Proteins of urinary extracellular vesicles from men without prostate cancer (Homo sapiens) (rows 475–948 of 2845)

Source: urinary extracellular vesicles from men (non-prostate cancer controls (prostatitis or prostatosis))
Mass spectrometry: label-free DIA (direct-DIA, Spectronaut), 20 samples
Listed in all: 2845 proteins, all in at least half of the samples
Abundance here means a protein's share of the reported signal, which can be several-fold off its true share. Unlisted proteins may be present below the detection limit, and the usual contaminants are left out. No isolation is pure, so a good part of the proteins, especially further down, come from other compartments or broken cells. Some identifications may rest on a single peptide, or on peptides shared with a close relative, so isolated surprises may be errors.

rank	gene	accession	share (%)	usual location
475	ISOC1	Q96CN7	0.04	
476	SLPI	P03973	0.04	secreted
477	PTRHD1	Q6GMV3	0.04	
478	NAGA	P17050	0.04	lysosome
479	LDHA	P00338	0.04	cytoplasm
480	IGLV5-45	A0A0G2JSC0	0.04	
481	CAPZA2	P47755	0.039	
482	IGHV3-38	A0A0C4DH36	0.039	secreted and cell membrane
483	TGFB1I1	O43294	0.039	cell junction and focal adhesion
484	PAFAH1B3	Q15102	0.039	cytoplasm
485	MAP4K4	O95819	0.039	cytoplasm
486	PROM2	Q8N271	0.039	apical cell membrane and basolateral cell membrane
487	CLN5	O75503	0.039	lysosome and membrane
488	S100A9	P06702	0.039	secreted and cytoplasm
489	EPS8L2	Q9H6S3	0.039	cytoplasm and cell projection
490	ATP6V1B2	P21281	0.039	apical cell membrane and melanosome
491	LAMP2	P13473	0.039	lysosome and endosome membrane
492	CHMP1A	Q9HD42	0.039	cytoplasm and endosome membrane
493	MINPP1	Q9UNW1	0.039	endoplasmic reticulum and secreted
494	HSP90AA1	P07900	0.039	nucleus and cytoplasm
495	SECTM1	Q8WVN6	0.039	cell membrane and secreted
496	B4GAT1	O43505	0.039	Golgi
497	BROX	Q5VW32	0.039	nucleus
498	RTN4RL2	Q86UN3	0.039	cell membrane and membrane raft
499	PFN1	P07737	0.039	cytoplasm and cytoskeleton
500	CHMP5	Q9NZZ3	0.039	cytoplasm and cytosol
501	CLIC4	Q9Y696	0.039	cytoplasm and cytoskeleton
502	HSPA5	P11021	0.039	endoplasmic reticulum and melanosome
503	EZR	P15311	0.039	apical cell membrane and cell projection
504	ERI3	O43414	0.038	
505	GNAI2	P04899	0.038	cytoplasm and cytoskeleton
506	UCHL1	P09936	0.038	cytoplasm and endoplasmic reticulum
507	ANG	P03950	0.038	secreted and nucleus
508	ATP6V1G1	O75348	0.038	apical cell membrane
509	VDAC2	P45880	0.038	mitochondrion and membrane
510	PPA1	Q15181	0.038	cytoplasm
511	ARPC3	O15145	0.038	cytoplasm and cytoskeleton
512	MT1G	P13640	0.038	
513	MOB1A	Q9H8S9	0.038	
514	ADIPOQ	Q15848	0.038	secreted
515	TMED10	P49755	0.038	endoplasmic reticulum and Golgi
516	RAP2A	P10114	0.038	midbody and cell projection
517	GRN	P28799	0.038	secreted and lysosome
518	RTN4R	Q9BZR6	0.038	cell membrane and membrane raft
519	RAB5C	P51148	0.038	cell membrane and early endosome membrane
520	LSR	Q86X29	0.037	cell membrane and cell junction
521	LGALS1	P09382	0.037	secreted and extracellular space
522	SPON2	Q9BUD6	0.037	secreted and extracellular space
523	MTNR1A	P48039	0.037	cell membrane
524	GDI2	P50395	0.037	cytoplasm and membrane
525	ARPC4	P59998	0.037	cytoplasm and cytoskeleton
526	YWHAG	P61981	0.037	cytoplasm and cytosol
527	GGACT	Q9BVM4	0.037	
528	COL15A1	P39059	0.037	secreted and extracellular space
529	PDZK1	Q5T2W1	0.037	membrane and cell membrane
530	ST3GAL6	Q9Y274	0.037	Golgi
531	NHERF1	O14745	0.037	cytoplasm and apical cell membrane
532	OLR1	P78380	0.037	cell membrane and membrane raft
533	CMBL	Q96DG6	0.037	cytoplasm and cytosol
534	PHGDH	O43175	0.037	
535	GNPTG	Q9UJJ9	0.037	secreted and Golgi
536	ARSB	P15848	0.037	lysosome and cell surface
537	KLK1	P06870	0.036	
538	QPRT	Q15274	0.036	
539	RDX	P35241	0.036	cell membrane and cytoplasm
540	ATP1A1	P05023	0.036	cell membrane and basolateral cell membrane
541	PTTG1IP	P53801	0.036	membrane and cytoplasm
542	HSPG2	P98160	0.036	secreted and extracellular space
543	H1-2	P16403	0.036	nucleus and chromosome
544	RBP4	P02753	0.036	secreted
545	ANXA1	P04083	0.036	nucleus and cytoplasm
546	L1CAM	P32004	0.036	cell membrane and cell projection
547	PBLD	P30039	0.036	
548	DSTN	P60981	0.036	
549	PLS3	P13797	0.036	cytoplasm
550	ATP6V0D1	P61421	0.036	membrane and lysosome
551	FCGR3A	P08637	0.036	cell membrane and secreted
552	IL17RA	Q96F46	0.036	cell membrane and secreted
553	YWHAQ	P27348	0.036	cytoplasm
554	OCC1	Q8TAD7	0.036	
555	DNASE1	P24855	0.036	secreted and zymogen granule
556	GALNS	P34059	0.036	lysosome
557	TF	P02787	0.036	secreted
558	PSMD8	P48556	0.036	
559	IGKV1OR2-108	A0A075B7D4	0.036	
560	CYBRD1	Q53TN4	0.035	cell membrane and apical cell membrane
561	GPC4	O75487	0.035	cell membrane and secreted
562	RPLP1	P05386	0.035	
563	TXNDC17	Q9BRA2	0.035	cytoplasm
564	ACTN4	O43707	0.035	nucleus and cytoplasm
565	TIMP1	P01033	0.035	secreted
566	GPRC5A	Q8NFJ5	0.035	cell membrane and cytoplasmic vesicle membrane
567	WDR1	O75083	0.035	cytoplasm and cytoskeleton
568	RAB10	P61026	0.035	cytoplasmic vesicle membrane and Golgi
569	F11	P03951	0.035	secreted
570	CA12	O43570	0.035	membrane and cell membrane
571	MMRN2	Q9H8L6	0.035	secreted and extracellular space
572	B3GALNT1	O75752	0.035	Golgi
573	MYOC	Q99972	0.035	secreted and Golgi
574	PSMB1	P20618	0.035	cytoplasm and nucleus
575	ADAMTSL2	Q86TH1	0.035	secreted
576	CD82	P27701	0.035	cell membrane and cytoplasmic vesicle
577	ZG16B	Q96DA0	0.035	secreted and cytoplasm
578	EPHA1	P21709	0.034	cell membrane
579	COL3A1	P02461	0.034	secreted and extracellular space
580	RAB13	P51153	0.034	cell membrane and cytoplasmic vesicle membrane
581	HPGD	P15428	0.034	cytoplasm
582	CR1	P17927	0.034	membrane
583	IL6ST	P40189	0.034	cell membrane and secreted
584	CADM4	Q8NFZ8	0.034	membrane
585	GPX1	P07203	0.034	cytoplasm and mitochondrion
586	SORT1	Q99523	0.034	Golgi and endosome membrane
587	GAS1	P54826	0.034	cell membrane
588	PIN1	Q13526	0.034	nucleus and cytoplasm
589	MPST	P25325	0.034	cytoplasm and mitochondrion
590	BLVRB	P30043	0.034	cytoplasm
591	GSTO1	P78417	0.034	cytoplasm and cytosol
592	IGHV3-15	A0A0B4J1V0	0.034	secreted and cell membrane
593	ARF6	P62330	0.034	cytoplasm and cytosol
594	CAB39	Q9Y376	0.034	cytoplasm
595	PTPRO	Q16827	0.034	membrane
596	SMO	Q99835	0.034	cell membrane and cell projection
597	CDH11	P55287	0.034	cell membrane
598	LILRB4	A0A0A0MS20	0.034	
599	IGFBP5	P24593	0.034	secreted and cytoplasm
600	EIF6	P56537	0.034	cytoplasm and nucleus
601	IMPA2	O14732	0.034	cytoplasm
602	TMEM176B	Q3YBM2	0.034	nucleus
603	UEVLD	Q8IX04	0.034	
604	TUBA4A	P68366	0.034	cytoplasm and cytoskeleton
605	PPIAL4G	P0DN37	0.034	cytoplasm
606	GSTM3	P21266	0.034	cytoplasm
607	NPEPPS	P55786	0.034	cytoplasm and cytosol
608	MXRA8	Q9BRK3	0.034	cell membrane and cell junction
609	CKB	P12277	0.033	cytoplasm and cytosol
610	MTPN	P58546	0.033	cytoplasm and nucleus
611	FSTL1	Q12841	0.033	secreted
612	GNAS	A0A0A0MR13	0.033	
613	ATP6V1A	P38606	0.033	cytoplasm and cytosol
614	MYL6	P60660	0.033	
615	CPNE3	O75131	0.033	nucleus and cytoplasm
616	HRAS	P01112	0.033	cell membrane and Golgi
617	EHD4	Q9H223	0.033	early endosome membrane and recycling endosome membrane
618	FRRS1	Q6ZNA5	0.033	membrane
619	PTGR1	Q14914	0.033	cytoplasm
620	RAB5A	P20339	0.033	cell membrane and early endosome membrane
621	CTSA	P10619	0.033	lysosome
622	ERN1	O75460	0.033	endoplasmic reticulum
623	UPK1B	O75841	0.033	membrane
624	S100A13	Q99584	0.033	cytoplasm and secreted
625	TACSTD2	P09758	0.033	membrane
626	ACE	P12821	0.033	cell membrane and cytoplasm
627	IGKJ1	A0A0A0MT89	0.033	secreted and cell membrane
628	ATF6B	Q99941	0.033	endoplasmic reticulum and nucleus
629	PLEKHB2	Q96CS7	0.033	recycling endosome membrane
630	C11orf54	Q9H0W9	0.033	nucleus and cytoplasm
631	PRNP	P04156	0.033	cell membrane and Golgi
632	SLIT1	O75093	0.033	secreted
633	PAPPA2	Q9BXP8	0.033	secreted
634	RAB7A	P51149	0.033	cytoplasmic vesicle and phagosome membrane
635	ARSA	P15289	0.033	endoplasmic reticulum and lysosome
636	ACP1	P24666	0.032	cytoplasm
637	PNP	P00491	0.032	cytoplasm
638	FUCA1	P04066	0.032	lysosome
639	GLA	P06280	0.032	lysosome
640	ACTR2	P61160	0.032	cytoplasm and cytoskeleton
641	CRYL1	Q9Y2S2	0.032	cytoplasm
642	CLDN5	O00501	0.032	cell junction and tight junction
643	CRYAB	P02511	0.032	cytoplasm and nucleus
644	SORD	Q00796	0.032	mitochondrion and cell projection
645	RAB6A	P20340	0.032	Golgi and cytoplasmic vesicle
646	IGHV3OR16-12	A0A075B7B8	0.032	
647	REXO2	Q9Y3B8	0.032	mitochondrion and cytoplasm
648	VPS4A	Q9UN37	0.032	late endosome membrane and midbody
649	ANXA5	P08758	0.032	
650	SERPINI1	Q99574	0.032	secreted and cytoplasmic vesicle
651	SPARCL1	Q14515	0.032	secreted and extracellular space
652	ESD	P10768	0.032	cytoplasm and cytoplasmic vesicle
653	SERPINA6	P08185	0.032	secreted
654	ANTXR1	Q9H6X2	0.031	cell membrane and cell projection
655	TKFC	Q3LXA3	0.031	
656	RNH1	P13489	0.031	cytoplasm and nucleus
657	ARSF	P54793	0.031	secreted
658	GSS	P48637	0.031	
659	MFAP4	P55083	0.031	secreted and extracellular space
660	CAPZA1	P52907	0.031	cytoplasm and cytoskeleton
661	CSTB	P04080	0.031	cytoplasm and nucleus
662	NIT2	Q9NQR4	0.031	cytoplasm
663	MAN2B1	O00754	0.031	lysosome
664	PCDH1	Q08174	0.031	cell junction and cell membrane
665	ENPP2	Q13822	0.031	secreted
666	RRAS2	P62070	0.031	cell membrane and Golgi
667	IGKV1-17	P01599	0.031	secreted and cell membrane
668	AKR7A2	O43488	0.031	mitochondrion and Golgi
669	C16orf89	Q6UX73	0.031	secreted
670	FBLN7	Q53RD9	0.031	secreted and extracellular space
671	ACO1	P21399	0.031	cytoplasm and cytosol
672	CYSTM1	Q9H1C7	0.031	membrane
673	APOC1	P02654	0.031	secreted
674	NAXE	Q8NCW5	0.031	mitochondrion and secreted
675	HGD	Q93099	0.031	
676	IGHV2-70	P01814	0.031	secreted and cell membrane
677	HBB	P68871	0.031	
678	TM7SF3	Q9NS93	0.031	cell membrane
679	CD2AP	Q9Y5K6	0.031	cytoplasm and cytoskeleton
680	CAPN7	Q9Y6W3	0.031	nucleus
681	PLEKHF2	Q9H8W4	0.031	early endosome membrane and endoplasmic reticulum
682	NUCB1	Q02818	0.031	Golgi and cytoplasm
683	H2BC11/H2BC17/H2BC3/…	P06899	0.031	nucleus and chromosome
684	TSPAN9	O75954	0.031	membrane
685	EXTL2	Q9UBQ6	0.031	endoplasmic reticulum and secreted
686	ALDH1L1	O75891	0.031	cytoplasm and cytosol
687	ENG	P17813	0.031	cell membrane
688	LTBP2	Q14767	0.031	secreted and extracellular space
689	ARL15	Q9NXU5	0.03	
690	LTA4H	P09960	0.03	cytoplasm
691	SDF4	Q9BRK5	0.03	Golgi and cytoplasm
692	MT1F	P04733	0.03	
693	SPOCK1	Q08629	0.03	secreted and extracellular space
694	RAB8A	P61006	0.03	cell membrane and Golgi
695	CDC42SE2	Q9NRR3	0.03	cytoplasm and cytoskeleton
696	RAP1A	P62834	0.03	cell membrane and cytoplasm
697	SLC5A1	P13866	0.03	apical cell membrane
698	ULBP3	Q9BZM4	0.03	cell membrane
699	TMPRSS2	O15393	0.03	cell membrane and secreted
700	FSTL3	O95633	0.03	secreted and nucleus
701	HSP90AB1	P08238	0.03	cytoplasm and melanosome
702	PFN2	P35080	0.03	cytoplasm and cytoskeleton
703	PEPD	P12955	0.03	
704	TOLLIP	Q9H0E2	0.03	cytoplasm and endosome
705	SLC22A6	Q4U2R8	0.03	basolateral cell membrane and basal cell membrane
706	SVIP	Q8NHG7	0.03	membrane and smooth endoplasmic reticulum membrane
707	EFHD2	Q96C19	0.03	membrane raft
708	SLC12A1	Q13621	0.03	apical cell membrane
709	CILP2	Q8IUL8	0.03	secreted and extracellular space
710	LRP10	Q7Z4F1	0.03	membrane and coated pit
711	CHMP4A	Q9BY43	0.03	cytoplasmic vesicle membrane and late endosome membrane
712	SPINT2	O43291	0.03	cell membrane and cytoplasm
713	SEMA5A	Q13591	0.03	membrane
714	CTSO	P43234	0.03	lysosome
715	VDAC3	Q9Y277	0.029	mitochondrion and membrane
716	RAP2B	P61225	0.029	recycling endosome membrane
717	CRIM1	Q9NZV1	0.029	secreted and cell membrane
718	LGALS9	O00182	0.029	cytoplasm and nucleus
719	ASRGL1	Q7L266	0.029	cytoplasm
720	DCXR	Q7Z4W1	0.029	membrane
721	MGAT5	Q09328	0.029	Golgi and secreted
722	CHMP2B	Q9UQN3	0.029	cytoplasm and cytosol
723	LYPLA1	O75608	0.029	cytoplasm and cell membrane
724	IGHV1-8	P0DP01	0.029	secreted and cell membrane
725	UPK1A	O00322	0.029	membrane
726	ABCB1	P08183	0.029	cell membrane and apical cell membrane
727	GLO1	Q04760	0.029	
728	APP	P05067	0.029	cell membrane and membrane
729	PHYHD1	Q5SRE7	0.029	
730	PCDHA3	Q9Y5H8	0.029	cell membrane
731	IGLV10-54	A0A075B6I4	0.029	secreted and cell membrane
732	UBA1	P22314	0.029	cytoplasm and mitochondrion
733	EFNB1	P98172	0.029	cell membrane and membrane raft
734	CANT1	Q8WVQ1	0.029	endoplasmic reticulum and Golgi
735	CREG1	O75629	0.029	secreted
736	TOM1L2	Q6ZVM7	0.029	
737	NPC2	P61916	0.029	secreted and endoplasmic reticulum
738	DAG1	Q14118	0.029	secreted and extracellular space
739	GNAI3	P08754	0.029	cytoplasm and cell membrane
740	IGF2R	P11717	0.029	Golgi and endosome membrane
741	ATP6V1E1	P36543	0.029	apical cell membrane and cytoplasmic vesicle
742	IGHV3-43	A0A0B4J1X8	0.029	secreted and cell membrane
743	CHMP4B	Q9H444	0.028	cytoplasm and cytosol
744	IGKV2D-29	A0A075B6S2	0.028	secreted and cell membrane
745	UBE2L3	P68036	0.028	nucleus and cytoplasm
746	BBOX1	O75936	0.028	cytoplasm
747	PSMD14	O00487	0.028	
748	CDHR2	Q9BYE9	0.028	apical cell membrane and cell projection
749	PSAT1	Q9Y617	0.028	
750	IGHV3-73	A0A0B4J1V6	0.028	secreted and cell membrane
751	MAPK1	P28482	0.028	cytoplasm and cytoskeleton
752	NHERF2	Q15599	0.028	endomembrane system and nucleus
753	GNS	P15586	0.028	lysosome
754	SMIM24	O75264	0.028	membrane
755	ATP6AP2	O75787	0.028	endoplasmic reticulum and lysosome
756	COL4A5	P29400	0.028	secreted and extracellular space
757	SHBG	P04278	0.028	secreted
758	RPS19	P39019	0.028	cytoplasm and nucleus
759	RRAS	P10301	0.028	cell membrane
760	GPX4	P36969	0.028	mitochondrion and cytoplasm
761	EHD1	Q9H4M9	0.028	recycling endosome membrane and early endosome membrane
762	PARK7	Q99497	0.028	cell membrane and cytoplasm
763	BAIAP2	I3L4C2	0.028	
764	IGKV1-12/IGKV1D-12	A0A0C4DH73	0.028	secreted and cell membrane
765	GSR	P00390	0.028	mitochondrion and cytoplasm
766	CD177	Q8N6Q3	0.028	cell membrane and membrane raft
767	H1-5	P16401	0.028	nucleus and chromosome
768	YWHAB	P31946	0.028	cytoplasm and melanosome
769	LASP1	Q14847	0.028	cytoplasm and cell cortex
770	GLG1	Q92896	0.028	Golgi and cytoplasm
771	EPHB4	P54760	0.027	cell membrane
772	PAM	P19021	0.027	cytoplasmic vesicle and secretory vesicle membrane
773	IDUA	P35475	0.027	lysosome
774	HPRT1	P00492	0.027	cytoplasm
775	TPT1	P13693	0.027	cytoplasm
776	SORL1	Q92673	0.027	Golgi and endosome membrane
777	PDIA4	P13667	0.027	endoplasmic reticulum and melanosome
778	PSMA1	P25786	0.027	cytoplasm and nucleus
779	NPHS2	Q9NP85	0.027	cell membrane and endoplasmic reticulum
780	RAB5B	P61020	0.027	cell membrane and early endosome membrane
781	UBTD1	Q9HAC8	0.027	
782	ANXA6	P08133	0.027	cytoplasm and melanosome
783	STAM2	O75886	0.027	cytoplasm and early endosome membrane
784	ITGB1	P05556	0.027	cell membrane and cell projection
785	PGM1	P36871	0.027	cytoplasm
786	ELOB	Q15370	0.027	nucleus
787	EIF4H	Q15056	0.027	cytoplasm and perinuclear region
788	LAP3	P28838	0.027	cytoplasm
789	LITAF	Q99732	0.027	cytoplasm and nucleus
790	EPCAM	P16422	0.027	lateral cell membrane and cell junction
791	DEFA5	Q01523	0.027	secreted and cytoplasmic vesicle
792	GNA13	Q14344	0.027	cell membrane and melanosome
793	BSG	P35613	0.027	melanosome and cell membrane
794	FAM151A	Q8WW52	0.027	membrane
795	CALM1/CALM2/CALM3	P0DP23	0.026	cytoplasm and cytoskeleton
796	MLEC	Q14165	0.026	endoplasmic reticulum
797	PPP1CB	P62140	0.026	cytoplasm and nucleus
798	HNMT	P50135	0.026	cytoplasm
799	PCYOX1	Q9UHG3	0.026	lysosome
800	ST13	P50502	0.026	cytoplasm
801	NRAS	P01111	0.026	cell membrane and Golgi
802	SPOCK2	Q92563	0.026	secreted and extracellular space
803	GP6	Q9HCN6	0.026	cell membrane
804	RPL29	P47914	0.026	cytoplasm
805	FREM2	Q5SZK8	0.026	cell membrane
806	TSPAN1	O60635	0.026	cell membrane and lysosome
807	GALC	P54803	0.026	lysosome
808	CHL1	O00533	0.026	cell membrane and secreted
809	IGFBP4	P22692	0.026	secreted
810	CDH16	O75309	0.026	cell membrane
811	MYO1C	O00159	0.026	cytoplasm and nucleus
812	MAN2A1	Q16706	0.026	Golgi
813	GSTM2	P28161	0.026	cytoplasm
814	PGD	P52209	0.026	cytoplasm
815	LRRC57	Q8N9N7	0.026	membrane
816	LPL	P06858	0.026	cell membrane and secreted
817	CRYM	Q14894	0.026	cytoplasm
818	CAPN1	P07384	0.026	cytoplasm and cell membrane
819	UBL3	O95164	0.026	cell membrane
820	DDR1	Q08345	0.026	cell membrane and secreted
821	APEH	P13798	0.026	cytoplasm
822	HSP90B1	P14625	0.026	endoplasmic reticulum and sarcoplasmic reticulum lumen
823	ECM1	Q16610	0.026	secreted and extracellular space
824	OGFOD3	Q6PK18	0.026	membrane
825	SGSH	P51688	0.026	lysosome
826	DDC	P20711	0.026	
827	IGHV3-35	A0A0C4DH35	0.026	secreted and cell membrane
828	MBTPS1	Q14703	0.026	endoplasmic reticulum and Golgi
829	RCN1	Q15293	0.026	endoplasmic reticulum
830	NT5C	Q8TCD5	0.026	cytoplasm
831	PSMA7	O14818	0.026	cytoplasm and nucleus
832	RAP2C	Q9Y3L5	0.026	cytoplasm and recycling endosome membrane
833	SMPD1	P17405	0.026	lysosome and lipid droplet
834	PAFAH1B2	P68402	0.025	cytoplasm
835	SMPDL3B	Q92485	0.025	secreted and cell membrane
836	FKBP2	P26885	0.025	endoplasmic reticulum
837	STEAP4	Q687X5	0.025	cell membrane and Golgi
838	ADAMDEC1	O15204	0.025	secreted
839	BHMT2	Q9H2M3	0.025	
840	PIP4K2C	Q8TBX8	0.025	endoplasmic reticulum and cytoplasm
841	TNXB	A0A3B3ISX9	0.025	
842	STX7	O15400	0.025	early endosome membrane
843	ATP5F1B	P06576	0.025	mitochondrion
844	H4C1	P62805	0.025	nucleus and chromosome
845	BST1	Q10588	0.025	cell membrane
846	SLC3A1	Q07837	0.025	cell membrane and apical cell membrane
847	SLCO4C1	Q6ZQN7	0.025	basolateral cell membrane
848	MTMR1	Q13613	0.025	cell membrane and cytoplasm
849	SLC5A10	A0PJK1	0.025	apical cell membrane
850	C9	P02748	0.025	secreted and target cell membrane
851	CFH	P08603	0.025	secreted
852	IGLV9-49	A0A0B4J1Y8	0.025	secreted and cell membrane
853	PSMB5	P28074	0.025	cytoplasm and nucleus
854	PDIA3	H7BZJ3	0.025	
855	MTHFD1	P11586	0.025	cytoplasm
856	PGPEP1	Q9NXJ5	0.025	cytoplasm
857	APRT	P07741	0.025	cytoplasm
858	PSMA5	P28066	0.025	cytoplasm and nucleus
859	TKT	P29401	0.025	
860	SMIM22	K7EJ46	0.025	membrane and late endosome
861	GCNT2	Q8N0V5	0.025	Golgi
862	LRRN4	Q8WUT4	0.025	membrane
863	GAS6	Q14393	0.025	secreted
864	TRHDE	Q9UKU6	0.025	membrane
865	GNA11	P29992	0.025	cell membrane and cytoplasm
866	CD46	P15529	0.025	cytoplasmic vesicle and secretory vesicle
867	GALNT2	Q10471	0.025	Golgi and secreted
868	CRTAC1	Q9NQ79	0.025	secreted and extracellular space
869	CALR	P27797	0.025	endoplasmic reticulum and cytoplasm
870	QDPR	P09417	0.025	
871	GANAB	Q14697	0.025	endoplasmic reticulum and Golgi
872	GLTP	Q9NZD2	0.025	cytoplasm
873	GDA	Q9Y2T3	0.025	
874	CTSF	Q9UBX1	0.025	lysosome
875	S100A10	P60903	0.024	
876	GDI1	P31150	0.024	cytoplasm and Golgi
877	DDT	P30046	0.024	cytoplasm
878	GNPDA1	P46926	0.024	cytoplasm
879	PLPPR1	Q8TBJ4	0.024	cell membrane and cell projection
880	SCIN	Q9Y6U3	0.024	cytoplasm and cytoskeleton
881	LSAMP	Q13449	0.024	cell membrane
882	RAB1B	Q9H0U4	0.024	cytoplasm and membrane
883	FLOT2	Q14254	0.024	cell membrane and membrane
884	RAB18	Q9NP72	0.024	endoplasmic reticulum and Golgi
885	MAPK3	P27361	0.024	cytoplasm and nucleus
886	RAB14	P61106	0.024	recycling endosome and early endosome membrane
887	LIPA	P38571	0.024	lysosome
888	C1R	A0A3B3ISR2	0.024	
889	RPL27A	P46776	0.024	cytoplasm
890	PTGR2	Q8N8N7	0.024	cytoplasm
891	CHI3L1	P36222	0.024	secreted and extracellular space
892	TGM2	P21980	0.024	cytoplasm and cytosol
893	TGOLN2	O43493	0.024	cell membrane and Golgi
894	CARHSP1	Q9Y2V2	0.024	cytoplasm and p-body
895	C11orf52	Q96A22	0.024	
896	CPNE8	Q86YQ8	0.024	
897	PCMT1	P22061	0.024	cytoplasm and cytosol
898	STK24	B4DR80	0.024	
899	CACNA2D1	P54289	0.024	membrane and cell membrane
900	IGLV5-48	A0A075B6I7	0.024	secreted and cell membrane
901	ANXA4	P09525	0.024	zymogen granule membrane
902	MARCKS	P29966	0.024	cell membrane and cytoplasm
903	ECHDC1	Q9NTX5	0.024	cytoplasm and cytosol
904	TPMT	P51580	0.024	cytoplasm
905	SEPTIN2	Q15019	0.024	cytoplasm and cytoskeleton
906	DYNLL1	P63167	0.024	cytoplasm and cytoskeleton
907	SERPINB1	P30740	0.024	secreted and cytoplasm
908	LYPLA2	O95372	0.024	cytoplasm
909	GMPR2	Q9P2T1	0.024	
910	NDRG1	Q92597	0.024	cytoplasm and cytosol
911	ERP29	P30040	0.024	endoplasmic reticulum and melanosome
912	EPHX2	P34913	0.024	cytoplasm and peroxisome
913	STAMBP	O95630	0.024	nucleus and membrane
914	LCN2	P80188	0.024	secreted and cytoplasmic granule lumen
915	DPYS	Q14117	0.023	
916	CRIP2	P52943	0.023	
917	GPR137B	O60478	0.023	lysosome
918	FLRT2	O43155	0.023	cell membrane and endoplasmic reticulum
919	STIP1	P31948	0.023	cytoplasm and nucleus
920	SNAP23	O00161	0.023	cell membrane and synapse
921	RAB25	P57735	0.023	cell membrane and cytoplasmic vesicle
922	GDF15	Q99988	0.023	secreted
923	SLC22A2	O15244	0.023	basolateral cell membrane and basal cell membrane
924	RP2	O75695	0.023	cell membrane and cell projection
925	RNF13	O43567	0.023	endoplasmic reticulum and late endosome membrane
926	EIF1AY/EIF1AX	O14602	0.023	cytoplasm
927	FGA	P02671	0.023	secreted
928	GFUS	Q13630	0.023	
929	ARL3	P36405	0.023	Golgi and cytoplasm
930	GATD1	Q8NB37	0.023	secreted and early endosome
931	GPC6	Q9Y625	0.023	cell membrane and secreted
932	FTCD	O95954	0.023	cytoplasm and cytosol
933	AHCYL1	O43865	0.023	endoplasmic reticulum and cytoplasm
934	KIF12	A0A1W2PPS5	0.023	
935	ETF1	P62495	0.023	cytoplasm
936	PDCD10	Q9BUL8	0.023	cytoplasm and Golgi
937	NRP1	O14786	0.023	secreted and mitochondrion
938	ORM2	P19652	0.023	secreted
939	C4B	P0C0L5	0.023	secreted and synapse
940	UFM1	P61960	0.023	nucleus and cytoplasm
941	COMT	P21964	0.023	cytoplasm and cell membrane
942	SPARC	P09486	0.023	secreted and extracellular space
943	ERAP1	Q9NZ08	0.023	endoplasmic reticulum
944	TTYH3	Q9C0H2	0.023	cell membrane
945	HPD	P32754	0.023	cytoplasm and endoplasmic reticulum
946	RPL12	P30050	0.023	cytoplasm
947	LCAT	P04180	0.023	secreted
948	CCT3	P49368	0.023	cytoplasm